**ZMO0197 – Penicillin-binding protein 1A, Zymomonas mobilis**

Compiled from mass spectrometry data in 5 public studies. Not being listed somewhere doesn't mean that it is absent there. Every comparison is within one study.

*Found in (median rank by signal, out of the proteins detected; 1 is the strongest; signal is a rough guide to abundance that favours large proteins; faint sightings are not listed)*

* cultured cells	no. 1100 of 1600 (2 studies)

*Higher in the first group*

* cellobiose-adapted growth vs glucose growth, in cell pellets of Zymomonas mobilis ZM4 expressing Caulobacter crescentus glycosyl hydrolase GH3: 3.1-fold (n=3)
* sucrose-adapted growth vs glucose growth, in cell pellets of Zymomonas mobilis ZM4 expressing Caulobacter crescentus glycosyl hydrolase GH3: 1.9-fold (n=3)
* cellobiose-adapted growth vs glucose growth, in extracellular fraction (culture supernatant) of Zymomonas mobilis ZM4 expressing Caulobacter crescentus glycosyl hydrolase GH3: 4.1-fold (n=3)
* aerobic vs anaerobic growth, rich medium, stationary phase, in Zymomonas mobilis ZM4 cells grown in rich medium with glucose: 1.8-fold (n=3)

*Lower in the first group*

* 25% hydrolysate vs minimal medium, in Zymomonas mobilis ZM4 cultures grown anaerobically: 1.9-fold (n=3)
* 50% hydrolysate vs minimal medium, in Zymomonas mobilis ZM4 cultures grown anaerobically: 2.2-fold (n=3)
* 100% hydrolysate vs minimal medium, in Zymomonas mobilis ZM4 cultures grown anaerobically: 2.8-fold (n=3)
* 0.1 M isobutanol vs untreated minimal medium, in Zymomonas mobilis ZM4 cultures grown anaerobically: 2-fold (n=4)